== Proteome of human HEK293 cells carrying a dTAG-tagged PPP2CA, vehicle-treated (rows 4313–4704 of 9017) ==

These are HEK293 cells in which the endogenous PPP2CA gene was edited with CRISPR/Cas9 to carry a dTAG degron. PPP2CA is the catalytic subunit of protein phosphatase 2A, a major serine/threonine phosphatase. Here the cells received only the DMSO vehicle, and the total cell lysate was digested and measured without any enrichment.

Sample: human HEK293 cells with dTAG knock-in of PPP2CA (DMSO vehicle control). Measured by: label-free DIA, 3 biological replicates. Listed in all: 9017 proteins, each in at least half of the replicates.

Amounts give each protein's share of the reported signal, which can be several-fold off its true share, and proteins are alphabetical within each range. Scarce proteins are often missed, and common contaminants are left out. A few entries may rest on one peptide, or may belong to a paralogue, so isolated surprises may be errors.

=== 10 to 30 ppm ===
symbol	accession	description
ACBD5	Q5T8D3	Acyl-CoA-binding domain-containing protein 5
ACSF2	Q96CM8	Medium-chain acyl-CoA ligase ACSF2, mitochondrial
ACSF3	Q4G176	Malonate--CoA ligase ACSF3, mitochondrial
ADA	P00813	Adenosine deaminase
ADAM9	Q13443	Disintegrin and metalloproteinase domain-containing protein 9
ADAT3	Q96EY9	Probable inactive tRNA-specific adenosine deaminase-like protein 3
ADD2	P35612	Beta-adducin
ADGRL2	O95490	Adhesion G protein-coupled receptor L2
ADSS1/ADSS2	Q8N142	Adenylosuccinate synthetase isozyme 1
AFF4	Q9UHB7	AF4/FMR2 family member 4
AGPAT3	Q9NRZ7	1-acyl-sn-glycerol-3-phosphate acyltransferase gamma
AGRN	O00468	Agrin
AKT1S1	Q96B36	Proline-rich AKT1 substrate 1
ALDH1L1/ALDH1L2	O75891	Cytosolic 10-formyltetrahydrofolate dehydrogenase
ALG12	Q9BV10	Dol-P-Man:Man(7)GlcNAc(2)-PP-Dol alpha-1,6-mannosyltransferase
ALKBH2	Q6NS38	DNA oxidative demethylase ALKBH2
ALKBH4	Q9NXW9	Alpha-ketoglutarate-dependent dioxygenase alkB homolog 4
AMOTL1	Q8IY63	Angiomotin-like protein 1
AMZ2	Q86W34	Archaemetzincin-2
ANKS1A	Q92625	Ankyrin repeat and SAM domain-containing protein 1A
ARAP1	Q96P48	Arf-GAP with Rho-GAP domain, ANK repeat and PH domain-containing protein 1
ARFIP2	P53365	Arfaptin-2
ARID3B	Q8IVW6	AT-rich interactive domain-containing protein 3B
ARL6IP6	Q8N6S5	ADP-ribosylation factor-like protein 6-interacting protein 6
ARMC9	Q7Z3E5	LisH domain-containing protein ARMC9
ARRB1	P49407	Beta-arrestin-1
ASH1L	Q9NR48	Histone-lysine N-methyltransferase ASH1L
ASMTL	O95671	Probable bifunctional dTTP/UTP pyrophosphatase/methyltransferase protein
ASRGL1	Q7L266	Isoaspartyl peptidase/L-asparaginase
ATL2	Q8NHH9	Atlastin-2
ATRX	P46100	Transcriptional regulator ATRX
B3GAT3	O94766	Galactosylgalactosylxylosylprotein 3-beta-glucuronosyltransferase 3
B4GAT1	O43505	Beta-1,4-glucuronyltransferase 1
BAIAP2	Q9UQB8	BAR/IMD domain-containing adapter protein 2
BLOC1S4	Q9NUP1	Biogenesis of lysosome-related organelles complex 1 subunit 4
BLOC1S5	Q8TDH9	Biogenesis of lysosome-related organelles complex 1 subunit 5
BNIP2	Q12982	BCL2/adenovirus E1B 19 kDa protein-interacting protein 2
BORCS8	Q96FH0	BLOC-1-related complex subunit 8
BRD8	Q9H0E9	Bromodomain-containing protein 8
BRWD1/PHIP	Q9NSI6	Bromodomain and WD repeat-containing protein 1
BTRC/FBXW11	Q9Y297	F-box/WD repeat-containing protein 1A
BUD23	O43709	18S rRNA (guanine-N(7))-methyltransferase
C17orf75	Q9HAS0	Protein Njmu-R1
C6orf201	C6orf201	Chromosome 6 open reading frame 201, isoform CRA_c
CAAP1	Q9H8G2	Caspase activity and apoptosis inhibitor 1
CACNA2D1	P54289	Voltage-dependent calcium channel subunit alpha-2/delta-1
CAPG	P40121	Macrophage-capping protein
CBX8	Q9HC52	Chromobox protein homolog 8
CCDC90B	Q9GZT6	Coiled-coil domain-containing protein 90B, mitochondrial
CCDC93	Q567U6	Coiled-coil domain-containing protein 93
CCNL1	Q9UK58	Cyclin-L1
CCNT1	O60563	Cyclin-T1
CD99	P14209	CD99 antigen
CDC7	O00311	Cell division cycle 7-related protein kinase
CDK16	Q00536	Cyclin-dependent kinase 16
CDKAL1	Q5VV42	Threonylcarbamoyladenosine tRNA methylthiotransferase
CEP104	O60308	Centrosomal protein of 104 kDa
CEP97	Q8IW35	Centrosomal protein of 97 kDa
CETN2	P41208	Centrin-2
CHCHD7	Q9BUK0	Coiled-coil-helix-coiled-coil-helix domain-containing protein 7
CHKA	P35790	Choline kinase alpha
CHMP1B	Q7LBR1	Charged multivesicular body protein 1b
CHMP4C	Q96CF2	Charged multivesicular body protein 4c
CHURC1	Q8WUH1	Protein Churchill
CLGN	O14967	Calmegin
CLSPN	Q9HAW4	Claspin
CLUL1	Q15846	Clusterin-like protein 1
CLYBL	Q8N0X4	Citramalyl-CoA lyase, mitochondrial
CMTM6	Q9NX76	CKLF-like MARVEL transmembrane domain-containing protein 6
CNPY4	Q8N129	Protein canopy homolog 4
COG1	Q8WTW3	Conserved oligomeric Golgi complex subunit 1
COG2	Q14746	Conserved oligomeric Golgi complex subunit 2
COG6	Q9Y2V7	Conserved oligomeric Golgi complex subunit 6
COMTD1	Q86VU5	Catechol O-methyltransferase domain-containing protein 1
CORO1A	P31146	Coronin-1A
COX16	Q9P0S2	Cytochrome c oxidase assembly protein COX16 homolog, mitochondrial
CRCP	O75575	DNA-directed RNA polymerase III subunit RPC9
CRIPT	Q9P021	Cysteine-rich PDZ-binding protein
CRYBG3	Q68DQ2	Very large A-kinase anchor protein
CTSA	P10619	Lysosomal protective protein
DAGLB	Q8NCG7	Diacylglycerol lipase-beta
DBT	P11182	Lipoamide acyltransferase component of branched-chain alpha-keto acid dehydrogenase complex, mitochondrial
DCAF16	Q9NXF7	DDB1- and CUL4-associated factor 16
DDHD2	O94830	Triacylglycerol hydrolase DDHD2
DDX28	Q9NUL7	Probable ATP-dependent RNA helicase DDX28
DENND10	Q8TCE6	DENN domain-containing protein 10
DERPC	P0CG12	Decreased expression in renal and prostate cancer protein
DGUOK	Q16854	Deoxyguanosine kinase, mitochondrial
DLG3	Q92796	Disks large homolog 3
DLX2/DLX5	Q07687	Homeobox protein DLX-2
DNAJC5	Q9H3Z4	DnaJ homolog subfamily C member 5
DPY19L1	Q2PZI1	Protein C-mannosyl-transferase DPY19L1
DTNBP1	Q96EV8	Dysbindin
EEF2K	O00418	Eukaryotic elongation factor 2 kinase
EGLN1	Q9GZT9	Egl nine homolog 1
EHBP1/EHBP1L1	Q8NDI1	EH domain-binding protein 1
ELF2	Q15723	ETS-related transcription factor Elf-2
ELP6	Q0PNE2	Elongator complex protein 6
EML1/EML2	O00423	Echinoderm microtubule-associated protein-like 1
ENTR1	Q96C92	Endosome-associated-trafficking regulator 1
EPAS1	Q99814	Endothelial PAS domain-containing protein 1
EPB41L1/EPB41L2/EPB41L3	Q9H4G0	Band 4.1-like protein 1
ERCC3	P19447	General transcription and DNA repair factor IIH helicase/translocase subunit XPB
ERCC4	Q92889	DNA repair endonuclease XPF
ERGIC2	Q96RQ1	Endoplasmic reticulum-Golgi intermediate compartment protein 2
ERICH1	Q86X53	Glutamate-rich protein 1
EXOC6B	Q9Y2D4	Exocyst complex component 6B
EXTL2	Q9UBQ6	Exostosin-like 2
EZH2	Q15910	Histone-lysine N-methyltransferase EZH2
FAM8A1	Q9UBU6	Protein FAM8A1
FAM91A1	Q658Y4	Protein FAM91A1
FARP1	Q9Y4F1	FERM, ARHGEF and pleckstrin domain-containing protein 1
FBXO17	Q96EF6	F-box only protein 17
FBXO21	O94952	F-box only protein 21
FBXO7	Q9Y3I1	F-box only protein 7
FCF1	Q9Y324	rRNA-processing protein FCF1 homolog
FHL2	Q14192	Four and a half LIM domains protein 2
FMNL2/FMNL3	Q96PY5	Formin-like protein 2
FOCAD	Q5VW36	Focadhesin
FOXRED1	Q96CU9	FAD-dependent oxidoreductase domain-containing protein 1
FRYL	O94915	Protein furry homolog-like
GATAD1	Q8WUU5	GATA zinc finger domain-containing protein 1
GDE1	Q9NZC3	Glycerophosphodiester phosphodiesterase 1
GEMIN7	Q9H840	Gem-associated protein 7
GLRX5	Q86SX6	Glutaredoxin-related protein 5, mitochondrial
GMEB2	Q9UKD1	Glucocorticoid modulatory element-binding protein 2
GNB1L	Q9BYB4	Guanine nucleotide-binding protein subunit beta-like protein 1
GOLM1	Q8NBJ4	Golgi membrane protein 1
GPN3	Q9UHW5	GPN-loop GTPase 3
GRPEL2	Q8TAA5	GrpE protein homolog 2, mitochondrial
GTF2E1	P29083	General transcription factor IIE subunit 1
GXYLT1	Q4G148	Glucoside xylosyltransferase 1
HAUS7	Q99871	HAUS augmin-like complex subunit 7
HIP1R	O75146	Huntingtin-interacting protein 1-related protein
HIRA	P54198	Protein HIRA
HMGXB4	Q9UGU5	HMG domain-containing protein 4
HSDL1	Q3SXM5	Inactive hydroxysteroid dehydrogenase-like protein 1
IFIT5	Q13325	Interferon-induced protein with tetratricopeptide repeats 5
IGF1R	P08069	Insulin-like growth factor 1 receptor
IKBKB	O14920	Inhibitor of nuclear factor kappa-B kinase subunit beta
INPP5J	Q15735	Phosphatidylinositol 4,5-bisphosphate 5-phosphatase A
INTS11	Q5TA45	Integrator complex subunit 11
ISG20L2	Q9H9L3	Interferon-stimulated 20 kDa exonuclease-like 2
ITGA4	P13612	Integrin alpha-4
ITPR1/ITPR2/ITPR3	Q14643	Inositol 1,4,5-trisphosphate-gated calcium channel ITPR1
ITPR3	Q14573	Inositol 1,4,5-trisphosphate-gated calcium channel ITPR3
KCTD10/KCTD13/TNFAIP1	Q9H3F6	BTB/POZ domain-containing adapter for CUL3-mediated RhoA degradation protein 3
KCTD15	Q96SI1	BTB/POZ domain-containing protein KCTD15
KCTD5	Q9NXV2	BTB/POZ domain-containing protein KCTD5
KDM1B	Q8NB78	Lysine-specific histone demethylase 2
KIAA0930	Q6ICG6	Uncharacterized protein KIAA0930
KIAA1143	Q96AT1	Uncharacterized protein KIAA1143
KIF1C	O43896	Kinesin-like protein KIF1C
KIF20A	O95235	Kinesin-like protein KIF20A
KIF21A/KIF7	Q7Z4S6	Kinesin-like protein KIF21A
KIF3A	Q9Y496	Kinesin-like protein KIF3A
KLF16	Q9BXK1	Krueppel-like factor 16
KLHL18	O94889	Kelch-like protein 18
L3MBTL3	Q96JM7	Lethal(3)malignant brain tumor-like protein 3
LENG9	Q96B70	Leukocyte receptor cluster member 9
LGMN	Q99538	Legumain
LMF2	Q9BU23	Lipase maturation factor 2
LMTK2	Q8IWU2	Serine/threonine-protein kinase LMTK2
LRRC8A	Q8IWT6	Volume-regulated anion channel subunit LRRC8A
LRRFIP2	Q9Y608	Leucine-rich repeat flightless-interacting protein 2
LSM14B	Q9BX40	Protein LSM14 homolog B
MAFB	Q9Y5Q3	Transcription factor MafB
MAOA	P21397	Amine oxidase [flavin-containing] A
MAP3K6	O95382	Mitogen-activated protein kinase kinase kinase 6
MAPRE2	Q15555	Microtubule-associated protein RP/EB family member 2
MARS2	Q96GW9	Methionine--tRNA ligase, mitochondrial
MCM8	Q9UJA3	DNA helicase MCM8
MDP1	Q86V88	Magnesium-dependent phosphatase 1
MED14	O60244	Mediator of RNA polymerase II transcription subunit 14
MED16	Q9Y2X0	Mediator of RNA polymerase II transcription subunit 16
MED17	Q9NVC6	Mediator of RNA polymerase II transcription subunit 17
MED18	Q9BUE0	Mediator of RNA polymerase II transcription subunit 18
METTL14	Q9HCE5	N(6)-adenosine-methyltransferase non-catalytic subunit METTL14
MFSD10	Q14728	Major facilitator superfamily domain-containing protein 10
MID1IP1	Q9NPA3	Mid1-interacting protein 1
MIER1	Q8N108	Mesoderm induction early response protein 1
MINDY3	Q9H8M7	Ubiquitin carboxyl-terminal hydrolase MINDY-3
MIOS	Q9NXC5	GATOR2 complex protein MIOS
MIS18A	Q9NYP9	Protein Mis18-alpha
MKLN1	Q9UL63	Muskelin
MMADHC	Q9H3L0	Cobalamin trafficking protein CblD
MPHOSPH6	Q99547	M-phase phosphoprotein 6
MRPS18C	Q9Y3D5	Small ribosomal subunit protein bS18m
MT-ND6	P03923	NADH-ubiquinone oxidoreductase chain 6
MTF2	Q9Y483	Metal-response element-binding transcription factor 2
MTFR1L	Q9H019	Mitochondrial fission regulator 1-like
MTR	Q99707	Methionine synthase
MTRR	Q9UBK8	Methionine synthase reductase
MVK	Q03426	Mevalonate kinase
MYL6B	P14649	Myosin light chain 6B
NAA16	Q6N069	N-alpha-acetyltransferase 16, NatA auxiliary subunit
NAAA	Q02083	N-acylethanolamine-hydrolyzing acid amidase
NADK	O95544	NAD kinase
NAF1	Q96HR8	H/ACA ribonucleoprotein complex non-core subunit NAF1
NCAM1	P13591	Neural cell adhesion molecule 1
NCK2	O43639	Cytoplasmic protein NCK2
NCOR2	Q9Y618	Nuclear receptor corepressor 2
NDUFAF7	Q7L592	Protein arginine methyltransferase NDUFAF7, mitochondrial
NDUFC1	O43677	NADH dehydrogenase [ubiquinone] 1 subunit C1, mitochondrial
NEK6/NEK7	Q9HC98	Serine/threonine-protein kinase Nek6
NEK7	Q8TDX7	Serine/threonine-protein kinase Nek7
NEU1	Q99519	Sialidase-1
NF1	P21359	Neurofibromin
NFKB1	P19838	Nuclear factor NF-kappa-B p105 subunit
NKAP	Q8N5F7	NF-kappa-B-activating protein
NLRX1	Q86UT6	NLR family member X1
NME7	Q9Y5B8	Nucleoside diphosphate kinase homolog 7
NOL12	Q9UGY1	Nucleolar protein 12
NR2F2	P24468	COUP transcription factor 2
NSD2	O96028	Histone-lysine N-methyltransferase NSD2
NSD3	Q9BZ95	Histone-lysine N-methyltransferase NSD3
NSMCE2	Q96MF7	E3 SUMO-protein ligase NSE2
NSMCE3	Q96MG7	Non-structural maintenance of chromosomes element 3 homolog
NUDCD2	Q8WVJ2	NudC domain-containing protein 2
NUDT15	Q9NV35	Nucleotide triphosphate diphosphatase NUDT15
NUP42	O15504	Nucleoporin NUP42
OIP5	O43482	Protein Mis18-beta
ORMDL1	Q9P0S3	ORM1-like protein 1
OSBPL1A	Q9BXW6	Oxysterol-binding protein-related protein 1
OSGEPL1	Q9H4B0	tRNA N6-adenosine threonylcarbamoyltransferase, mitochondrial
OSTM1	Q86WC4	Osteopetrosis-associated transmembrane protein 1
OTUD5	Q96G74	OTU domain-containing protein 5
OTUD7B	Q6GQQ9	OTU domain-containing protein 7B
PABPC4L	P0CB38	Polyadenylate-binding protein 4-like
PALD1	Q9ULE6	Paladin
PARP4	Q9UKK3	Protein mono-ADP-ribosyltransferase PARP4
PARS2	Q7L3T8	Probable proline--tRNA ligase, mitochondrial
PAWR	Q96IZ0	PRKC apoptosis WT1 regulator protein
PAXIP1	Q6ZW49	PAX-interacting protein 1
PDK1/PDK3	Q15118	[Pyruvate dehydrogenase (acetyl-transferring)] kinase isozyme 1, mitochondrial
PDLIM4	P50479	PDZ and LIM domain protein 4
PDSS2	Q86YH6	All trans-polyprenyl-diphosphate synthase PDSS2
PECR	Q9BY49	Peroxisomal trans-2-enoyl-CoA reductase
PEX5	P50542	Peroxisomal targeting signal 1 receptor
PGGT1B	P53609	Geranylgeranyl transferase type-1 subunit beta
PHKB	Q93100	Phosphorylase b kinase regulatory subunit beta
PHRF1	Q9P1Y6	PHD and RING finger domain-containing protein 1
PI4KA	P42356	Phosphatidylinositol 4-kinase alpha
PIGK	Q92643	GPI-anchor transamidase
PIGM	Q9H3S5	GPI alpha-1,4-mannosyltransferase I, catalytic subunit
PIGT	Q969N2	GPI-anchor transamidase component PIGT
PIGU	Q9H490	GPI-anchor transamidase component PIGU
PINX1	Q96BK5	PIN2/TERF1-interacting telomerase inhibitor 1
PLA2G4A	P47712	Cytosolic phospholipase A2
PLCL2	Q9UPR0	Inactive phospholipase C-like protein 2
PLEKHA1	Q9HB21	Pleckstrin homology domain-containing family A member 1
PNPLA2	Q96AD5	Patatin-like phospholipase domain-containing protein 2
PODXL	O00592	Podocalyxin
POLG2	Q9UHN1	DNA polymerase subunit gamma-2
POU3F2	P20265	POU domain, class 3, transcription factor 2
PPIL2	Q13356	RING-type E3 ubiquitin-protein ligase PPIL2
PPOX	P50336	Protoporphyrinogen oxidase
PPP1R13B/TP53BP2	Q96KQ4	Apoptosis-stimulating of p53 protein 1
PPP1R14C	Q8TAE6	Protein phosphatase 1 regulatory subunit 14C
PPP2R5E	Q16537	Serine/threonine-protein phosphatase 2A 56 kDa regulatory subunit epsilon isoform
PPT2	Q9UMR5	Lysosomal thioesterase PPT2
PRKAA2	P54646	5'-AMP-activated protein kinase catalytic subunit alpha-2
PRKACB	P22694	cAMP-dependent protein kinase catalytic subunit beta
PRKD1/PRKD3	Q15139	Serine/threonine-protein kinase D1
PRKRIP1	Q9H875	PRKR-interacting protein 1
PRMT6	Q96LA8	Protein arginine N-methyltransferase 6
PRORP	O15091	Mitochondrial ribonuclease P catalytic subunit
PTPN3	P26045	Tyrosine-protein phosphatase non-receptor type 3
PTPN9	P43378	Tyrosine-protein phosphatase non-receptor type 9
RAB12	Q6IQ22	Ras-related protein Rab-12
RAB27A	P51159	Ras-related protein Rab-27A
RAB3A	P20336	Ras-related protein Rab-3A
RAB5IF	Q9BUV8	GEL complex subunit OPTI
RABGEF1	Q9UJ41	Rab5 GDP/GTP exchange factor
RANBP10	Q6VN20	Ran-binding protein 10
RAVER2	Q9HCJ3	Ribonucleoprotein PTB-binding 2
RB1	P06400	Retinoblastoma-associated protein
RBIS	Q8N0T1	Ribosomal biogenesis factor
RBM6	P78332	RNA-binding protein 6
REL	Q04864	Proto-oncogene c-Rel
RGS10	O43665	Regulator of G-protein signaling 10
RMND5A	Q9H871	E3 ubiquitin-protein transferase RMND5A
RNF168	Q8IYW5	E3 ubiquitin-protein ligase RNF168
RPP14	O95059	Ribonuclease P protein subunit p14
RPS6KA5	O75582	Ribosomal protein S6 kinase alpha-5
RPTOR	Q8N122	Regulatory-associated protein of mTOR
RPUSD3	Q6P087	Mitochondrial mRNA pseudouridine synthase RPUSD3
RREB1	Q92766	Ras-responsive element-binding protein 1
RRM2B	Q7LG56	Ribonucleoside-diphosphate reductase subunit M2 B
RSRC1	Q96IZ7	Serine/Arginine-related protein 53
SAC3D1	A6NKF1	SAC3 domain-containing protein 1
SAMD1	Q6SPF0	Sterile alpha motif domain-containing protein 1
SCAF1	Q9H7N4	Splicing factor, arginine/serine-rich 19
SCAMP4	Q969E2	Secretory carrier-associated membrane protein 4
SCO2	O43819	Protein SCO2 homolog, mitochondrial
SCRN2	Q96FV2	Secernin-2
SDF2	Q99470	Stromal cell-derived factor 2
SDR39U1	Q9NRG7	Epimerase family protein SDR39U1
SERPINF1	P36955	Pigment epithelium-derived factor
SESN1	Q9Y6P5	Sestrin-1
SETD2	Q9BYW2	Histone-lysine N-methyltransferase SETD2
SFT2D3	Q587I9	Vesicle transport protein SFT2C
SFXN2	Q96NB2	Sideroflexin-2
SGTB	Q96EQ0	Small glutamine-rich tetratricopeptide repeat-containing protein beta
SHOC2	Q9UQ13	Leucine-rich repeat protein SHOC-2
SLC1A3	P43003	Excitatory amino acid transporter 1
SLC25A15	Q9Y619	Mitochondrial ornithine transporter 1
SLC30A1	Q9Y6M5	Proton-coupled zinc antiporter SLC30A1
SLC35B2	Q8TB61	Adenosine 3'-phospho 5'-phosphosulfate transporter 1
SLC38A2	Q96QD8	Sodium-coupled neutral amino acid symporter 2
SOWAHC	Q53LP3	Ankyrin repeat domain-containing protein SOWAHC
SPNS1	Q9H2V7	Protein spinster homolog 1
SPTBN2	O15020	Spectrin beta chain, non-erythrocytic 2
SRBD1	Q8N5C6	S1 RNA-binding domain-containing protein 1
SS18	Q15532	Protein SSXT
STAU2	Q9NUL3	Double-stranded RNA-binding protein Staufen homolog 2
STIM1	Q13586	Stromal interaction molecule 1
STX6	O43752	Syntaxin-6
SUPT3H	O75486	Transcription initiation protein SPT3 homolog
SUPT7L	O94864	STAGA complex 65 subunit gamma
SURF1	Q15526	Surfeit locus protein 1
SUSD5	O60279	Sushi domain-containing protein 5
SYNE2	Q8WXH0	Nesprin-2
TACC1/TACC2	O75410	Transforming acidic coiled-coil-containing protein 1
TAF6	P49848	Transcription initiation factor TFIID subunit 6
TBC1D8B	Q0IIM8	TBC1 domain family member 8B
TBC1D9B	Q66K14	TBC1 domain family member 9B
TDP2	O95551	Tyrosyl-DNA phosphodiesterase 2
THADA	Q6YHU6	tRNA (32-2'-O)-methyltransferase regulator THADA
TIMM10B	Q9Y5J6	Mitochondrial import inner membrane translocase subunit Tim10 B
TIMM21	Q9BVV7	Mitochondrial import inner membrane translocase subunit Tim21
TIMM29	Q9BSF4	Mitochondrial import inner membrane translocase subunit Tim29
TJAP1	Q5JTD0	Tight junction-associated protein 1
TMED2	Q15363	Transmembrane emp24 domain-containing protein 2
TMEM181	Q9P2C4	Transmembrane protein 181
TMEM259	Q4ZIN3	Membralin
TMEM41A	Q96HV5	Transmembrane protein 41A
TMEM9	Q9P0T7	Proton-transporting V-type ATPase complex assembly regulator TMEM9
TMF1	P82094	TATA element modulatory factor
TMUB1	Q9BVT8	Transmembrane and ubiquitin-like domain-containing protein 1
TNC	P24821	Tenascin
TNRC6A/TNRC6C	Q8NDV7	Trinucleotide repeat-containing gene 6A protein
TNRC6B	Q9UPQ9	Trinucleotide repeat-containing gene 6B protein
TOM1	O60784	Target of Myb1 membrane trafficking protein
TOPBP1	Q92547	DNA topoisomerase 2-binding protein 1
TOR1B	O14657	Torsin-1B
TOR3A	Q9H497	Torsin-3A
TP53BP1	Q12888	TP53-binding protein 1
TPBG	Q13641	Trophoblast glycoprotein
TRAFD1	O14545	TRAF-type zinc finger domain-containing protein 1
TRAPPC11	Q7Z392	Trafficking protein particle complex subunit 11
TRIM26	Q12899	Tripartite motif-containing protein 26
TRIM27	P14373	Zinc finger protein RFP
TRIP4	Q15650	Activating signal cointegrator 1
TRMT11	Q7Z4G4	tRNA (guanine(10)-N(2))-methyltransferase TRMT11
TSC1	Q92574	Hamartin
TSC2	P49815	Tuberin
TSEN34	Q9BSV6	tRNA-splicing endonuclease subunit Sen34
TSPAN13	O95857	Tetraspanin-13
TTC21B	Q7Z4L5	Tetratricopeptide repeat protein 21B
UBE2H	P62256	Ubiquitin-conjugating enzyme E2 H
ULBP1/ULBP3	Q9BZM6	UL16-binding protein 1
UQCRQ	O14949	Cytochrome b-c1 complex subunit 8
USF1	P22415	Upstream stimulatory factor 1
USF2	Q15853	Upstream stimulatory factor 2
USP12/USP46	O75317	Ubiquitin carboxyl-terminal hydrolase 12
USP25	Q9UHP3	Ubiquitin carboxyl-terminal hydrolase 25
USP8	P40818	Ubiquitin carboxyl-terminal hydrolase 8
VHL	P40337	von Hippel-Lindau disease tumor suppressor
VPS13C	Q709C8	Intermembrane lipid transfer protein VPS13C
VPS26B	Q4G0F5	Vacuolar protein sorting-associated protein 26B
WASH2P/WASH3P	Q6VEQ5	WAS protein family homolog 2
WASHC2A/WASHC2C	Q641Q2	WASH complex subunit 2A
WASHC4	Q2M389	WASH complex subunit 4
WDR35	Q9P2L0	WD repeat-containing protein 35
WDR37	Q9Y2I8	WD repeat-containing protein 37
WDR41	Q9HAD4	WD repeat-containing protein 41
WDR45B	Q5MNZ6	WD repeat domain phosphoinositide-interacting protein 3
WDR73	Q6P4I2	Integrator complex assembly factor WDR73
WDR89	Q96FK6	WD repeat-containing protein 89
XPC	Q01831	DNA repair protein complementing XP-C cells
XPNPEP3	Q9NQH7	Xaa-Pro aminopeptidase 3
XPO6	Q96QU8	Exportin-6
XRCC4	Q13426	DNA repair protein XRCC4
ZC3H18	Q86VM9	Zinc finger CCCH domain-containing protein 18
ZFAND1	Q8TCF1	AN1-type zinc finger protein 1
ZFP91	Q96JP5	E3 ubiquitin-protein ligase ZFP91
ZNF512B	Q96KM6	Zinc finger protein 512B
ZNF519/ZNF595/ZNF732	Q8TB69	Zinc finger protein 519
ZNF579	Q8NAF0	Zinc finger protein 579
ZNF687	Q8N1G0	Zinc finger protein 687
ZNRF2	Q8NHG8	E3 ubiquitin-protein ligase ZNRF2